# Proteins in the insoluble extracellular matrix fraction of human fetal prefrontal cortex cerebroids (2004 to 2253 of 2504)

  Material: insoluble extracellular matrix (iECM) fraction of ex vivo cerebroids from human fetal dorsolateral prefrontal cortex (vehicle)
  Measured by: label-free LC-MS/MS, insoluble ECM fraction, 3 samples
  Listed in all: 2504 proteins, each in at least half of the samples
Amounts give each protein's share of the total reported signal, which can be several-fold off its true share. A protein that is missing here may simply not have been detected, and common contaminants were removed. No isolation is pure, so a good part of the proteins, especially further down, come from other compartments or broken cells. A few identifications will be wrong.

2004. RDH14 [9.7 ppm]
2005. SNRPA [9.7 ppm, annotated in: nucleus]
2006. CCDC88A [9.7 ppm, annotated in: cell membrane and cytoplasm]
2007. SNX4 [9.7 ppm, annotated in: early endosome membrane]
2008. TTC7B [9.7 ppm, annotated in: cytoplasm and cytosol]
2009. SNRPD2 [9.6 ppm, detected in 2 of 3, annotated in: cytoplasm and cytosol]
2010. LUC7L3 [9.6 ppm]
2011. CORO1B [9.6 ppm, annotated in: cytoplasm and cytoskeleton]
2012. USP11 [9.6 ppm, detected in 2 of 3, annotated in: nucleus and cytoplasm]
2013. EIF6 [9.5 ppm, annotated in: cytoplasm and nucleus]
2014. GOLGA5 [9.5 ppm, detected in 2 of 3, annotated in: Golgi]
2015. CYB5A [9.5 ppm, annotated in: endoplasmic reticulum and microsome membrane]
2016. SRSF2 [9.4 ppm, detected in 2 of 3, annotated in: nucleus and nucleoplasm]
2017. CHD7 [9.4 ppm, annotated in: nucleus and nucleolus]
2018. GMFB [9.4 ppm]
2019. RCC2 [9.4 ppm, annotated in: nucleus and nucleolus]
2020. DNAJB6 [9.4 ppm]
2021. COX5B [9.4 ppm, annotated in: mitochondrion]
2022. UBXN7 [9.4 ppm, detected in 2 of 3, annotated in: nucleus]
2023. ARHGEF11 [9.3 ppm, annotated in: cytoplasm and membrane]
2024. SLC27A4 [9.3 ppm, annotated in: endoplasmic reticulum]
2025. NIPSNAP3A [9.3 ppm, annotated in: cytoplasm and cytosol]
2026. ANP32E [9.3 ppm, annotated in: cytoplasm and nucleus]
2027. RPL36A [9.3 ppm]
2028. PDCD5 [9.3 ppm]
2029. ITM2B [9.3 ppm, detected in 2 of 3, annotated in: Golgi and cell membrane]
2030. FBLN1 [9.3 ppm, annotated in: secreted and extracellular space]
2031. UBE2M [9.3 ppm]
2032. ZC3H4 [9.2 ppm, annotated in: chromosome]
2033. PSMA2 [9.2 ppm, annotated in: cytoplasm and nucleus]
2034. FLNB [9.2 ppm, annotated in: cytoplasm and cell cortex]
2035. NDUFB10 [9.2 ppm, detected in 2 of 3, annotated in: mitochondrion]
2036. RAB3D [9.2 ppm, detected in 2 of 3, annotated in: cell membrane]
2037. GNL3 [9.2 ppm, annotated in: nucleus and nucleolus]
2038. TOR1AIP1 [9.2 ppm]
2039. PPP1R7 [9.1 ppm, annotated in: nucleus]
2040. FTH1 [9.1 ppm, annotated in: cytoplasm and lysosome]
2041. RPS19 [9.1 ppm, annotated in: cytoplasm and nucleus]
2042. BPIFA1 [9.1 ppm, annotated in: secreted]
2043. RB1CC1 [9.1 ppm, annotated in: nucleus and cytoplasm]
2044. NAXE [9.1 ppm, annotated in: mitochondrion and secreted]
2045. PPP1R21 [9.1 ppm, annotated in: early endosome]
2046. RPL36 [9.1 ppm, annotated in: cytoplasm and cytosol]
2047. COG2 [9 ppm, annotated in: Golgi]
2048. PSMB2 [9 ppm, annotated in: cytoplasm and nucleus]
2049. CFDP1 [9 ppm, detected in 2 of 3, annotated in: chromosome and centromere]
2050. RAP1A [9 ppm, annotated in: cell membrane and cytoplasm]
2051. FLAD1 [9 ppm, annotated in: mitochondrion and cytoplasm]
2052. GSPT2 [8.9 ppm, detected in 2 of 3, annotated in: cytoplasm]
2053. NCAPD2 [8.9 ppm, annotated in: nucleus and cytoplasm]
2054. PLXNA3 [8.9 ppm, annotated in: cell membrane]
2055. TRAPPC9 [8.9 ppm, detected in 2 of 3, annotated in: Golgi and endoplasmic reticulum]
2056. HDGFL2 [8.9 ppm, annotated in: nucleus and cytoplasm]
2057. CBX3 [8.8 ppm, detected in 2 of 3, annotated in: nucleus]
2058. DPP10 [8.8 ppm, annotated in: cell membrane]
2059. ZC3H7B [8.8 ppm, annotated in: nucleus]
2060. GIGYF2 [8.8 ppm]
2061. RPA2 [8.8 ppm, annotated in: nucleus and pml body]
2062. DACT1 [8.7 ppm, annotated in: cytoplasm and nucleus]
2063. TCF20 [8.7 ppm, annotated in: nucleus]
2064. UGP2 [8.7 ppm]
2065. SEC23IP [8.7 ppm, annotated in: cytoplasmic vesicle and copii-coated vesicle membrane]
2066. PALLD [8.6 ppm, annotated in: cytoplasm and cytoskeleton]
2067. ACTG1 [8.6 ppm]
2068. STRN3 [8.6 ppm, detected in 2 of 3, annotated in: cytoplasm and membrane]
2069. ITCH [8.5 ppm, annotated in: cell membrane and cytoplasm]
2070. EEF1D [8.5 ppm]
2071. PFDN5 [8.5 ppm, annotated in: nucleus and cytoplasm]
2072. NDUFA2 [8.5 ppm, detected in 2 of 3, annotated in: mitochondrion]
2073. AGAP1 [8.4 ppm]
2074. BCLAF1 [8.4 ppm, annotated in: cytoplasm and nucleus]
2075. SYNGR3 [8.4 ppm, annotated in: cytoplasmic vesicle and secretory vesicle]
2076. MAT2B [8.3 ppm]
2077. PHPT1 [8.3 ppm, annotated in: cytoplasm]
2078. NEDD8 [8.3 ppm, annotated in: nucleus]
2079. SLC41A3 [8.2 ppm, annotated in: mitochondrion]
2080. MPPED2 [8.2 ppm]
2081. TMED4 [8.2 ppm, annotated in: endoplasmic reticulum]
2082. PSMA3 [8.2 ppm, annotated in: cytoplasm and nucleus]
2083. NDUFS6 [8.1 ppm, annotated in: mitochondrion]
2084. RPL31 [8.1 ppm, detected in 2 of 3]
2085. PRKD1 [8.1 ppm]
2086. BANF1 [8 ppm, annotated in: nucleus and chromosome]
2087. KIF1BP [8 ppm]
2088. SNW1 [8 ppm, annotated in: nucleus]
2089. MPST [8 ppm, annotated in: cytoplasm and mitochondrion]
2090. GSS [8 ppm]
2091. TBCB [8 ppm, detected in 2 of 3, annotated in: cytoplasm and cytoskeleton]
2092. TRAF6 [8 ppm, annotated in: cytoplasm and cell cortex]
2093. PSMB4 [8 ppm, annotated in: cytoplasm and nucleus]
2094. ECHS1 [8 ppm, detected in 2 of 3, annotated in: mitochondrion]
2095. VCL [8 ppm, detected in 2 of 3, annotated in: cell membrane and cell junction]
2096. MFN2 [7.9 ppm, detected in 2 of 3, annotated in: mitochondrion]
2097. PSME3 [7.9 ppm, annotated in: nucleus and cytoplasm]
2098. HEATR3 [7.9 ppm]
2099. GFUS [7.9 ppm]
2100. CETN2 [7.9 ppm, annotated in: cytoplasm and cytoskeleton]
2101. NCS1 [7.9 ppm, detected in 2 of 3, annotated in: Golgi and postsynaptic density]
2102. SRPRA [7.9 ppm, annotated in: endoplasmic reticulum]
2103. CHMP4B [7.9 ppm, annotated in: cytoplasm and cytosol]
2104. TWF1 [7.8 ppm, annotated in: cytoplasm and cytoskeleton]
2105. SMG1 [7.8 ppm, annotated in: nucleus and cytoplasm]
2106. DST [7.8 ppm, annotated in: cytoplasm and cytoskeleton]
2107. RNF214 [7.8 ppm, detected in 2 of 3]
2108. SAP18 [7.8 ppm, annotated in: nucleus and cytoplasm]
2109. CAPZA2 [7.8 ppm]
2110. SATB2 [7.8 ppm, detected in 2 of 3, annotated in: nucleus]
2111. TRIM24 [7.8 ppm, annotated in: nucleus and cytoplasm]
2112. HDLBP [7.8 ppm]
2113. SLC4A8 [7.7 ppm, annotated in: apical cell membrane and basolateral cell membrane]
2114. EIF3H [7.7 ppm]
2115. PURB [7.7 ppm, annotated in: nucleus]
2116. ACADM [7.7 ppm, detected in 2 of 3]
2117. UCHL5 [7.7 ppm]
2118. NIF3L1 [7.7 ppm, annotated in: cytoplasm and nucleus]
2119. UNC45A [7.6 ppm]
2120. NIBAN2 [7.6 ppm, annotated in: cytoplasm and cytosol]
2121. RRP1B [7.6 ppm, annotated in: nucleus and nucleolus]
2122. CRYAB [7.6 ppm, detected in 2 of 3, annotated in: cytoplasm and nucleus]
2123. JAKMIP1 [7.5 ppm, annotated in: cytoplasm and cytoskeleton]
2124. KIF5A [7.5 ppm, annotated in: cytoplasm and perinuclear region]
2125. PTN [7.5 ppm, annotated in: secreted]
2126. NUP58 [7.4 ppm, annotated in: nucleus and nuclear pore complex]
2127. SRSF6 [7.4 ppm, annotated in: nucleus]
2128. SLC27A1 [7.4 ppm, annotated in: cell membrane and endomembrane system]
2129. TRMT10C [7.4 ppm, annotated in: mitochondrion]
2130. PRCP [7.4 ppm, annotated in: lysosome]
2131. TRA2A [7.4 ppm, annotated in: nucleus]
2132. DYNC1I1 [7.3 ppm, detected in 2 of 3, annotated in: cytoplasm and chromosome]
2133. BRK1 [7.3 ppm, detected in 2 of 3, annotated in: cytoplasm and cytoskeleton]
2134. HIKESHI [7.3 ppm, annotated in: cytoplasm and cytosol]
2135. SERINC1 [7.3 ppm, detected in 2 of 3, annotated in: endoplasmic reticulum]
2136. SPTLC1 [7.3 ppm, annotated in: endoplasmic reticulum]
2137. SNRNP70 [7.3 ppm, annotated in: nucleus and nucleoplasm]
2138. VRK1 [7.3 ppm, annotated in: nucleus and cytoplasm]
2139. AKR1C2 [7.3 ppm, annotated in: cytoplasm and cytosol]
2140. POLR2A [7.3 ppm, annotated in: nucleus and cytoplasm]
2141. WASL [7.3 ppm, annotated in: cytoplasm and cytoskeleton]
2142. BSCL2 [7.3 ppm]
2143. UBAP2L [7.3 ppm, annotated in: nucleus and chromosome]
2144. AKR1B1 [7.2 ppm, annotated in: cytoplasm]
2145. LMNA [7.2 ppm, annotated in: nucleus and nucleoplasm]
2146. MRPS21 [7.2 ppm, annotated in: mitochondrion]
2147. TPM1 [7.2 ppm]
2148. RAVER1 [7.2 ppm, detected in 2 of 3]
2149. PAXX [7.2 ppm, detected in 2 of 3, annotated in: nucleus and chromosome]
2150. LRP8 [7.2 ppm, annotated in: cell membrane and secreted]
2151. SAFB [7.1 ppm, annotated in: nucleus]
2152. C19orf70 [7.1 ppm]
2153. TAF5 [7.1 ppm, annotated in: nucleus]
2154. NUP62 [7.1 ppm, annotated in: nucleus and nuclear pore complex]
2155. SEC11C [7.1 ppm, annotated in: endoplasmic reticulum]
2156. PLPPR3 [7 ppm, annotated in: membrane]
2157. DOP1B [7 ppm, annotated in: early endosome membrane and Golgi]
2158. UBA5 [7 ppm, detected in 2 of 3, annotated in: cytoplasm and nucleus]
2159. MAGED4 [6.9 ppm]
2160. SRCIN1 [6.9 ppm]
2161. COMMD2 [6.9 ppm, annotated in: cytoplasm]
2162. RAI14 [6.8 ppm, annotated in: cytoplasm and cytoskeleton]
2163. L2HGDH [6.8 ppm, annotated in: mitochondrion]
2164. NUDCD3 [6.8 ppm]
2165. IGHA1 [6.8 ppm, detected in 2 of 3, annotated in: secreted and cell membrane]
2166. AAK1 [6.8 ppm, annotated in: cell membrane and membrane]
2167. IGSF21 [6.8 ppm, annotated in: postsynaptic cell membrane]
2168. PRPH [6.8 ppm, annotated in: cytoplasm and cytoskeleton]
2169. EDC3 [6.8 ppm, detected in 2 of 3, annotated in: cytoplasm and p-body]
2170. BID [6.7 ppm, annotated in: cytoplasm and mitochondrion]
2171. PKIA [6.7 ppm, detected in 2 of 3]
2172. PYCR1 [6.7 ppm, annotated in: mitochondrion]
2173. SPAG9 [6.7 ppm, annotated in: cytoplasm and perinuclear region]
2174. PTGR1 [6.7 ppm, annotated in: cytoplasm]
2175. LARP1 [6.7 ppm, annotated in: cytoplasm and cytoplasmic granule]
2176. CRAT [6.6 ppm, annotated in: endoplasmic reticulum and peroxisome]
2177. PKP1 [6.6 ppm, annotated in: cell junction and desmosome]
2178. IWS1 [6.6 ppm, detected in 2 of 3, annotated in: nucleus]
2179. LSM7 [6.5 ppm, annotated in: nucleus]
2180. UBQLN4 [6.5 ppm, detected in 2 of 3, annotated in: nucleus and cytoplasm]
2181. MAT2A [6.5 ppm, detected in 2 of 3]
2182. ACBD3 [6.5 ppm, annotated in: Golgi and mitochondrion]
2183. DPP3 [6.5 ppm]
2184. DECR1 [6.5 ppm, annotated in: mitochondrion]
2185. APPL2 [6.5 ppm, detected in 2 of 3, annotated in: early endosome membrane and nucleus]
2186. PI4KA [6.4 ppm, detected in 2 of 3, annotated in: cytoplasm and cell membrane]
2187. CIP2A [6.4 ppm]
2188. NDRG2 [6.4 ppm, annotated in: cytoplasm and perinuclear region]
2189. CALU [6.4 ppm, annotated in: endoplasmic reticulum and Golgi]
2190. NDUFB9 [6.4 ppm, detected in 2 of 3, annotated in: mitochondrion]
2191. RABEP1 [6.3 ppm, annotated in: cytoplasm and early endosome]
2192. GLIPR2 [6.3 ppm, annotated in: Golgi]
2193. AMPH [6.3 ppm, detected in 2 of 3, annotated in: cytoplasmic vesicle and secretory vesicle]
2194. RNF2 [6.3 ppm, detected in 2 of 3, annotated in: nucleus and cytoplasm]
2195. FNDC3A [6.2 ppm, annotated in: Golgi]
2196. LTA4H [6.2 ppm, annotated in: cytoplasm]
2197. SREK1 [6.2 ppm, detected in 2 of 3, annotated in: nucleus]
2198. KPNA6 [6.2 ppm]
2199. PLPBP [6.1 ppm]
2200. SLC4A7 [6.1 ppm, annotated in: basolateral cell membrane and apical cell membrane]
2201. ECH1 [6.1 ppm, annotated in: mitochondrion and peroxisome]
2202. EIF3J [6.1 ppm, annotated in: cytoplasm]
2203. CACYBP [6.1 ppm, annotated in: nucleus and cytoplasm]
2204. ATP5PF [6.1 ppm, annotated in: mitochondrion]
2205. EPN1 [6.1 ppm, annotated in: cytoplasm and cell membrane]
2206. RFC1 [6.1 ppm, annotated in: nucleus]
2207. EIF4H [6 ppm, annotated in: cytoplasm and perinuclear region]
2208. RBM15B [6 ppm, detected in 2 of 3, annotated in: nucleus and nucleoplasm]
2209. HSP90AB4P [6 ppm, detected in 2 of 3, annotated in: cytoplasm]
2210. QNG1 [6 ppm]
2211. SRP54 [6 ppm, annotated in: nucleus and cytoplasm]
2212. GRB2 [6 ppm, annotated in: nucleus and cytoplasm]
2213. HARS1 [6 ppm, annotated in: cytoplasm]
2214. MAP1A [6 ppm]
2215. STAM [5.9 ppm, annotated in: cytoplasm and early endosome membrane]
2216. A0A096LPI6 Uncharacterized protein [5.9 ppm]
2217. BCAP29 [5.9 ppm, detected in 2 of 3]
2218. PREPL [5.9 ppm, annotated in: cytoplasm and cytosol]
2219. PLCB1 [5.9 ppm, annotated in: nucleus and cytoplasm]
2220. RAD21 [5.9 ppm, annotated in: nucleus and chromosome]
2221. GSTO1 [5.9 ppm, detected in 2 of 3, annotated in: cytoplasm and cytosol]
2222. CNTNAP2 [5.9 ppm, annotated in: membrane and cell projection]
2223. RANBP9 [5.8 ppm, annotated in: cytoplasm and nucleus]
2224. SF1 [5.8 ppm, detected in 2 of 3, annotated in: nucleus]
2225. SCAF4 [5.8 ppm, annotated in: nucleus]
2226. CHID1 [5.8 ppm, annotated in: secreted and lysosome]
2227. WIZ [5.7 ppm]
2228. RCN2 [5.7 ppm, annotated in: endoplasmic reticulum]
2229. SART1 [5.6 ppm, annotated in: nucleus]
2230. PRR36 [5.6 ppm]
2231. DIS3L2 [5.6 ppm, detected in 2 of 3, annotated in: cytoplasm and p-body]
2232. PPIL1 [5.6 ppm, detected in 2 of 3, annotated in: nucleus]
2233. TAGLN3 [5.6 ppm, detected in 2 of 3]
2234. ANKS1A [5.6 ppm, detected in 2 of 3, annotated in: cytoplasm and cell projection]
2235. HMG20A [5.6 ppm, annotated in: nucleus]
2236. NUP54 [5.5 ppm, annotated in: nucleus and nuclear pore complex]
2237. ERO1A [5.5 ppm, annotated in: endoplasmic reticulum and Golgi]
2238. PRKAR2A [5.5 ppm, annotated in: cytoplasm and cell membrane]
2239. PCYT1A [5.5 ppm]
2240. ARHGDIA [5.5 ppm, detected in 2 of 3, annotated in: cytoplasm]
2241. HDHD5 [5.5 ppm, detected in 2 of 3]
2242. H1-10 [5.5 ppm, annotated in: nucleus and chromosome]
2243. CSTF1 [5.5 ppm, detected in 2 of 3, annotated in: nucleus]
2244. HPCA [5.5 ppm, detected in 2 of 3, annotated in: cytoplasm and cytosol]
2245. PPA2 [5.5 ppm, annotated in: mitochondrion]
2246. POLDIP3 [5.5 ppm]
2247. SAMD11 [5.4 ppm]
2248. NAPG [5.4 ppm, annotated in: membrane and Golgi]
2249. ATG7 [5.4 ppm, annotated in: cytoplasm and preautophagosomal structure]
2250. CSTF2 [5.4 ppm]
2251. MED1 [5.4 ppm, annotated in: nucleus]
2252. MARK3 [5.4 ppm]
2253. VPS11 [5.4 ppm, detected in 2 of 3]